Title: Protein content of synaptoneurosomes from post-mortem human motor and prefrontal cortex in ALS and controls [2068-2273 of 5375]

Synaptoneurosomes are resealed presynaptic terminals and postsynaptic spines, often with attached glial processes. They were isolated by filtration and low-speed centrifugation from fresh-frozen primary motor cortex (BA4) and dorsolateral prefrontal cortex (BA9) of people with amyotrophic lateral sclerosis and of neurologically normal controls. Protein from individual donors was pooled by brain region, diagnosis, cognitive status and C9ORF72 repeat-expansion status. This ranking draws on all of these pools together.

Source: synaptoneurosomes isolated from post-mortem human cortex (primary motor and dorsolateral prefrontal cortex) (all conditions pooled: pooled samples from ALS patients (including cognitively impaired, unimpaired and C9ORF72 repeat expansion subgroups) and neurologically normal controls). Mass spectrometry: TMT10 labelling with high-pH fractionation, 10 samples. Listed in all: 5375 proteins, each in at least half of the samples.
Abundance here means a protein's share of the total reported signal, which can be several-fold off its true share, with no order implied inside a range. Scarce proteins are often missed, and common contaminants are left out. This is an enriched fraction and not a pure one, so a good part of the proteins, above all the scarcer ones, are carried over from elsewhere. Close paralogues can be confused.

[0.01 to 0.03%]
  Iron-sulfur clusters transporter ABCB7, mitochondrial (ABCB7) | usual location: mitochondrion
  3-ketoacyl-CoA thiolase, peroxisomal (ACAA1) | usual location: peroxisome
  Arf-GAP with coiled-coil, ANK repeat and PH domain-containing protein 2 (ACAP2) | usual location: cell membrane and endosome membrane
  Low molecular weight phosphotyrosine protein phosphatase (ACP1) | usual location: cytoplasm
  Double-stranded RNA-specific adenosine deaminase (ADAR) | usual location: cytoplasm and nucleus
  Adenylate cyclase type 1 (ADCY1) | usual location: membrane and cell membrane
  Adenylate cyclase type 5 (ADCY5) | usual location: cell membrane and cell projection
  Arf-GAP domain and FG repeat-containing protein 1 (AGFG1) | usual location: nucleus and cytoplasmic vesicle
  Adenylate kinase 2, mitochondrial (AK2) | usual location: mitochondrion
  A-kinase anchor protein 5 (AKAP5) | usual location: postsynaptic recycling endosome membrane and cell projection
  DNA repair nuclease/redox regulator APEX1 (APEX1) | usual location: nucleus and nucleolus
  Adenine phosphoribosyltransferase (APRT) | usual location: cytoplasm
  Rho guanine nucleotide exchange factor 9 (ARHGEF9) | usual location: cytoplasm and postsynaptic density
  ADP-ribosylation factor-like protein 15 (ARL15)
  Beclin-1 (BECN1) | usual location: cytoplasm and Golgi
  Bleomycin hydrolase (BLMH) | usual location: cytoplasm and cytoplasmic granule
  Serine/threonine-protein kinase BRSK2 (BRSK2) | usual location: cytoplasm and cytoskeleton
  Guanine nucleotide exchange factor C9orf72 (C9orf72) | usual location: cytoplasm and nucleus
  Voltage-dependent N-type calcium channel subunit alpha-1B (CACNA1B) | usual location: membrane
  Voltage-dependent calcium channel gamma-8 subunit (CACNG8) | usual location: cell membrane and postsynaptic density membrane
  Cell adhesion molecule 1 (CADM1) | usual location: cell membrane and synapse
  Coiled-coil domain-containing protein 22 (CCDC22) | usual location: endosome and cytoplasm
  Coiled-coil domain-containing protein 90B, mitochondrial (CCDC90B) | usual location: mitochondrion
  Cadherin-10 (CDH10) | usual location: cell membrane
  Cell death-inducing p53-target protein 1 (CDIP1) | usual location: late endosome membrane and lysosome
  CDK5 regulatory subunit-associated protein 3 (CDK5RAP3) | usual location: endoplasmic reticulum and cytoplasm
  Cyclin-dependent kinase-like 5 (CDKL5) | usual location: nucleus and cytoplasm
  Phosphatidate cytidylyltransferase 2 (CDS2) | usual location: endoplasmic reticulum
  Ceramide synthase 1 (CERS1) | usual location: endoplasmic reticulum
  Charged multivesicular body protein 1b (CHMP1B) | usual location: cytoplasm and cytosol
  Charged multivesicular body protein 2b (CHMP2B) | usual location: cytoplasm and cytosol
  N-chimaerin (CHN1)
  Cysteine and histidine-rich domain-containing protein 1 (CHORDC1)
  Calcineurin B homologous protein 1 (CHP1) | usual location: nucleus and cytoplasm
  CDGSH iron-sulfur domain-containing protein 3, mitochondrial (CISD3) | usual location: mitochondrion
  Putative lipid scramblase CLPTM1 (CLPTM1) | usual location: membrane
  CCR4-NOT transcription complex subunit 1 (CNOT1) | usual location: cytoplasm and p-body
  Coronin-7 (CORO7) | usual location: Golgi and cytoplasmic vesicle
  Cytochrome c oxidase subunit 7C, mitochondrial (COX7C) | usual location: mitochondrion
  Copine-2 (CPNE2) | usual location: cytoplasm and nucleus
  Cystatin-B (CSTB) | usual location: cytoplasm and nucleus
  Coxsackievirus and adenovirus receptor (CXADR) | usual location: cell membrane and basolateral cell membrane
  NADH-cytochrome b5 reductase 2 (CYB5R2)
  CYFIP-related Rac1 interactor A (CYRIA) | usual location: membrane
  Small ribosomal subunit protein mS29 (DAP3) | usual location: mitochondrion
  Dolichyl-diphosphooligosaccharide--protein glycosyltransferase 48 kDa subunit (DDOST) | usual location: endoplasmic reticulum
  Disks large-associated protein 2 (DLGAP2) | usual location: cell membrane and postsynaptic density
  Dystrophin (DMD) | usual location: cell membrane and sarcolemma
  Dystrophia myotonica WD repeat-containing protein (DMWD) | usual location: cytoplasm and nucleus
  Dual specificity protein phosphatase 3 (DUSP3) | usual location: nucleus and cytoplasm
  Endothelial differentiation-related factor 1 (EDF1) | usual location: cytoplasm and nucleus
  EH domain-containing protein 4 (EHD4) | usual location: early endosome membrane and recycling endosome membrane
  Interferon-induced, double-stranded RNA-activated protein kinase (EIF2AK2) | usual location: cytoplasm and nucleus
  Eukaryotic translation initiation factor 3 subunit C (EIF3C/EIF3CL) | usual location: cytoplasm
  Protein phosphatase 1 regulatory subunit 29 (ELFN2) | usual location: membrane
  Elongin-C (ELOC) | usual location: nucleus
  Ephrin type-B receptor 2 (EPHB2) | usual location: cell membrane and cell projection
  Endoplasmic reticulum metallopeptidase 1 (ERMP1) | usual location: endoplasmic reticulum
  Persulfide dioxygenase ETHE1, mitochondrial (ETHE1) | usual location: cytoplasm and nucleus
  Fatty-acid amide hydrolase 1 (FAAH) | usual location: endomembrane system and cytoplasm
  Protein FAM114A2 (FAM114A2)
  Protein FAM171A2 (FAM171A2) | usual location: membrane
  Fermitin family homolog 2 (FERMT2) | usual location: cytoplasm and cell cortex
  Four and a half LIM domains protein 1 (FHL1) | usual location: cytoplasm and nucleus
  Fragile X messenger ribonucleoprotein 1 (FMR1) | usual location: cytoplasm and cytoplasmic ribonucleoprotein granule
  FERM domain-containing protein 4A (FRMD4A) | usual location: cytoplasm and cytoskeleton
  Gamma-aminobutyric acid receptor subunit alpha-3 (GABRA3) | usual location: postsynaptic cell membrane and cell membrane
  Lysosomal acid glucosylceramidase (GBA1) | usual location: lysosome
  Glycine cleavage system H protein, mitochondrial (GCSH) | usual location: mitochondrion
  Glycerophosphodiester phosphodiesterase 1 (GDE1) | usual location: cell membrane and cytoplasmic vesicle membrane
  Golgi-associated plant pathogenesis-related protein 1 (GLIPR2) | usual location: Golgi
  Guanine nucleotide-binding protein G(I)/G(S)/G(O) subunit gamma-3 (GNG3) | usual location: cell membrane
  Golgi-associated PDZ and coiled-coil motif-containing protein (GOPC) | usual location: cytoplasm and Golgi
  GPI-anchor transamidase component GPAA1 (GPAA1) | usual location: endoplasmic reticulum
  Glutathione S-transferase kappa 1 (GSTK1) | usual location: peroxisome
  Histone H1.0 (H1-0) | usual location: nucleus and chromosome
  Haloacid dehalogenase-like hydrolase domain-containing 5 (HDHD5)
  HEAT repeat-containing protein 5B (HEATR5B) | usual location: cytoplasm and perinuclear region
  Probable E3 ubiquitin-protein ligase HERC1 (HERC1) | usual location: membrane and cytoplasm
  3-hydroxyisobutyrate dehydrogenase, mitochondrial (HIBADH) | usual location: mitochondrion
  Adenosine 5'-monophosphoramidase HINT3 (HINT3) | usual location: cytoplasm and nucleus
  Hydroxymethylglutaryl-CoA lyase, mitochondrial (HMGCL) | usual location: mitochondrion and peroxisome
  Heterogeneous nuclear ribonucleoproteins C1/C2 (HNRNPC) | usual location: nucleus
  (3R)-3-hydroxyacyl-CoA dehydrogenase (HSD17B8) | usual location: mitochondrion
  Potassium voltage-gated channel subfamily A member 1 (KCNA1) | usual location: cell membrane and membrane
  BTB/POZ domain-containing protein KCTD12 (KCTD12) | usual location: presynaptic cell membrane and postsynaptic cell membrane
  Alpha-ketoglutarate dehydrogenase component 4 (KGD4) | usual location: mitochondrion
  Kinesin-associated protein 3 (KIFAP3)
  L-2-hydroxyglutarate dehydrogenase, mitochondrial (L2HGDH) | usual location: mitochondrion
  Lysosome-associated membrane glycoprotein 1 (LAMP1) | usual location: lysosome and endosome membrane
  Protein lin-7 homolog A (LIN7A) | usual location: cell membrane and basolateral cell membrane
  Protein ERGIC-53 (LMAN1) | usual location: endoplasmic reticulum and Golgi
  Mesencephalic astrocyte-derived neurotrophic factor (MANF) | usual location: secreted and endoplasmic reticulum
  MAP6 domain-containing protein 1 (MAP6D1) | usual location: Golgi and cytoplasm
  Monoglyceride lipase (MGLL) | usual location: cytoplasm and cytosol
  Membrane protein MLC1 (MLC1) | usual location: membrane and cell membrane
  Multiple PDZ domain protein (MPDZ) | usual location: cell membrane and apical cell membrane
  Large ribosomal subunit protein uL1m (MRPL1) | usual location: mitochondrion
  Large ribosomal subunit protein bL12m (MRPL12) | usual location: mitochondrion
  Small ribosomal subunit protein mS34 (MRPS34) | usual location: mitochondrion
  Metaxin-1 (MTX1) | usual location: membrane and mitochondrion
  Myosin-7 (MYH7/MYH4) | usual location: cytoplasm and myofibril
  Unconventional myosin-Ic (MYO1C) | usual location: cytoplasm and nucleus
  Unconventional myosin-Ie (MYO1E) | usual location: cytoplasm and cytoskeleton
  Nucleosome assembly protein 1-like 1 (NAP1L1) | usual location: nucleus and melanosome
  ATP-dependent (S)-NAD(P)H-hydrate dehydratase (NAXD) | usual location: mitochondrion
  Cytoplasmic protein NCK2 (NCK2) | usual location: cytoplasm and endoplasmic reticulum
  Nicastrin (NCSTN) | usual location: membrane and cytoplasmic vesicle membrane
  Nuclear distribution protein nudE-like 1 (NDEL1) | usual location: cytoplasm and cytoskeleton
  Nebulette (NEBL) | usual location: cytoplasm
  Nectin-1 (NECTIN1) | usual location: cell membrane and cell junction
  Neuroligin-2 (NLGN2) | usual location: cell membrane and postsynaptic cell membrane
  Nucleoside diphosphate kinase 3 (NME3) | usual location: mitochondrion and cytoplasm
  Neurexin-2 (NRXN2) | usual location: presynaptic cell membrane
  Diphosphoinositol polyphosphate phosphohydrolase 2 (NUDT4) | usual location: cytoplasm
  Noelin-3 (OLFM3) | usual location: secreted and synapse
  Alpha-1-acid glycoprotein 1 (ORM1) | usual location: secreted
  Oxysterol-binding protein-related protein 2 (OSBPL2) | usual location: cytoplasm and cytosol
  P2X purinoceptor 7 (P2RX7) | usual location: cell membrane
  Mitochondrial import inner membrane translocase subunit TIM16 (PAM16) | usual location: mitochondrion
  Protocadherin-10 (PCDH10) | usual location: cell membrane
  Programmed cell death protein 6 (PDCD6) | usual location: endoplasmic reticulum and cytoplasmic vesicle
  [Pyruvate dehydrogenase [acetyl-transferring]]-phosphatase 1, mitochondrial (PDP1) | usual location: mitochondrion
  Phosphopentomutase (PGM2) | usual location: cytoplasm and cytosol
  Pleckstrin homology-like domain family A member 3 (PHLDA3) | usual location: cytoplasm and membrane
  85/88 kDa calcium-independent phospholipase A2 (PLA2G6) | usual location: cytoplasm and cell membrane
  5'-3' exonuclease PLD3 (PLD3) | usual location: endoplasmic reticulum and lysosome
  Pleckstrin homology domain-containing family B member 1 (PLEKHB1) | usual location: membrane and cytoplasm
  Plexin-A2 (PLXNA2) | usual location: cell membrane
  Phosphomannomutase 1 (PMM1) | usual location: cytoplasm
  Pyridoxine-5'-phosphate oxidase (PNPO)
  Protoporphyrinogen oxidase (PPOX) | usual location: mitochondrion
  Serine/threonine-protein phosphatase PP1-alpha catalytic subunit (PPP1CA) | usual location: cytoplasm and nucleus
  Serine/threonine-protein phosphatase 2A 56 kDa regulatory subunit epsilon isoform (PPP2R5E) | usual location: cytoplasm
  Proline-rich transmembrane protein 3 (PRRT3) | usual location: membrane
  Prostamide/prostaglandin F synthase (PRXL2B) | usual location: cytoplasm and cytosol
  PH and SEC7 domain-containing protein 2 (PSD2) | usual location: cell membrane and cell projection
  Tyrosine-protein phosphatase non-receptor type 9 (PTPN9) | usual location: cytoplasm
  Receptor-type tyrosine-protein phosphatase-like N (PTPRN) | usual location: membrane and cytoplasmic vesicle
  Ras-related protein Rab-27B (RAB27B) | usual location: membrane and late endosome
  Ras-related protein Rab-33A (RAB33A) | usual location: cell membrane
  Ras GTPase-activating protein 1 (RASA1) | usual location: cytoplasm
  Chaperone Ric-8A (RIC8A) | usual location: cytoplasm and cell cortex
  2-iminobutanoate/2-iminopropanoate deaminase (RIDA) | usual location: cytoplasm and nucleus
  Large ribosomal subunit protein uL22 (RPL17) | usual location: cytoplasm
  Large ribosomal subunit protein uL14 (RPL23) | usual location: cytoplasm
  Large ribosomal subunit protein eL32 (RPL32) | usual location: cytoplasm
  Small ribosomal subunit protein eS12 (RPS12) | usual location: cytoplasm and nucleus
  Ras-related GTP-binding protein C (RRAGC) | usual location: cytoplasm and nucleus
  RNA 3'-terminal phosphate cyclase (RTCA) | usual location: nucleus and nucleoplasm
  Rhotekin (RTKN)
  Reticulon-4 receptor-like 2 (RTN4RL2) | usual location: cell membrane and membrane raft
  Sodium channel regulatory subunit beta-1 (SCN1B) | usual location: cell membrane and perikaryon
  N-terminal kinase-like protein (SCYL1) | usual location: cytoplasm and cytoskeleton
  SH3 domain-binding glutamic acid-rich-like protein 2 (SH3BGRL2) | usual location: nucleus
  NAD-dependent protein deacetylase sirtuin-3, mitochondrial (SIRT3) | usual location: mitochondrion
  Mitochondrial adenyl nucleotide antiporter SLC25A23 (SLC25A23) | usual location: mitochondrion
  Electroneutral sodium bicarbonate exchanger 1 (SLC4A8) | usual location: apical cell membrane and basolateral cell membrane
  Large neutral amino acids transporter small subunit 1 (SLC7A5) | usual location: apical cell membrane and cell membrane
  Sodium/hydrogen exchanger 1 (SLC9A1) | usual location: cell membrane and basolateral cell membrane
  Stromal membrane-associated protein 1 (SMAP1) | usual location: cell membrane
  Beta-synuclein (SNCB) | usual location: cytoplasm
  Beta-2-syntrophin (SNTB2) | usual location: membrane and cytoplasmic vesicle
  Sorting nexin-12 (SNX12) | usual location: membrane
  Sorting nexin-27 (SNX27) | usual location: early endosome membrane and cytoplasm
  Sorbitol dehydrogenase (SORD) | usual location: mitochondrion and cell projection
  Protein spire homolog 1 (SPIRE1) | usual location: cytoplasm and cytoskeleton
  SPRY domain-containing protein 4 (SPRYD4)
  Signal recognition particle 14 kDa protein (SRP14) | usual location: cytoplasm
  SRSF protein kinase 2 (SRPK2) | usual location: cytoplasm and nucleus
  Signal recognition particle receptor subunit beta (SRPRB) | usual location: endoplasmic reticulum
  Serine/threonine-protein kinase 25 (STK25) | usual location: cytoplasm and Golgi
  Sulfotransferase 4A1 (SULT4A1) | usual location: cytoplasm
  Switch-associated protein 70 (SWAP70) | usual location: cytoplasm and cell membrane
  Synapse-associated protein 1 (SYAP1) | usual location: cytoplasm and perinuclear region
  Synaptogyrin-1 (SYNGR1) | usual location: cytoplasmic vesicle and secretory vesicle
  FAST kinase domain-containing protein 4 (TBRG4) | usual location: mitochondrion
  Tectonin beta-propeller repeat-containing protein 1 (TECPR1) | usual location: cytoplasmic vesicle and autophagosome membrane
  Transforming growth factor-beta receptor-associated protein 1 (TGFBRAP1) | usual location: cytoplasm and early endosome
  Mitochondrial import inner membrane translocase subunit Tim21 (TIMM21) | usual location: mitochondrion
  TIP41-like protein (TIPRL) | usual location: cytoplasm
  Transmembrane emp24 domain-containing protein 10 (TMED10) | usual location: endoplasmic reticulum and Golgi
  Thymosin beta-4 (TMSB4X) | usual location: cytoplasm and cytoskeleton
  Thioredoxin-related transmembrane protein 4 (TMX4) | usual location: nucleus and endoplasmic reticulum
  Mitochondrial import receptor subunit TOM40 homolog (TOMM40) | usual location: mitochondrion
  tRNA methyltransferase 10 homolog C (TRMT10C) | usual location: mitochondrion
  CCA tRNA nucleotidyltransferase 1, mitochondrial (TRNT1) | usual location: mitochondrion and cytoplasm
  Tetraspanin-15 (TSPAN15) | usual location: cell membrane and late endosome membrane
  Thiosulfate sulfurtransferase (TST) | usual location: mitochondrion
  Tubulin--tyrosine ligase-like protein 12 (TTLL12) | usual location: cytoplasm and midbody
  Tubulin beta-4B chain (TUBB4B) | usual location: cytoplasm and cytoskeleton
  Thioredoxin reductase 1, cytoplasmic (TXNRD1) | usual location: cytoplasm and nucleus
  NEDD8-activating enzyme E1 catalytic subunit (UBA3)
  Ubiquitin-like modifier-activating enzyme 5 (UBA5) | usual location: cytoplasm and nucleus
  Ubiquitin conjugation factor E4 A (UBE4A) | usual location: cytoplasm
  RING finger protein unkempt homolog (UNK) | usual location: cytoplasm
  Ubiquitin carboxyl-terminal hydrolase 46 (USP46) | usual location: cytoplasm
  Utrophin (UTRN) | usual location: postsynaptic cell membrane and cytoplasm
  Vitamin K epoxide reductase complex subunit 1-like protein 1 (VKORC1L1) | usual location: endoplasmic reticulum
  Vesicle transport through interaction with t-SNAREs homolog 1B (VTI1B) | usual location: early endosome membrane and late endosome membrane
  WASH complex subunit 2A (WASHC2A) | usual location: early endosome membrane and cell membrane
  WD repeat-containing protein 26 (WDR26) | usual location: cytoplasm and nucleus
  WD repeat-containing protein 91 (WDR91) | usual location: early endosome membrane and late endosome membrane
  Zinc finger C2HC domain-containing protein 1A (ZC2HC1A)
  CAAX prenyl protease 1 homolog (ZMPSTE24) | usual location: endoplasmic reticulum and nucleus
  Zinc finger ZZ-type and EF-hand domain-containing protein 1 (ZZEF1)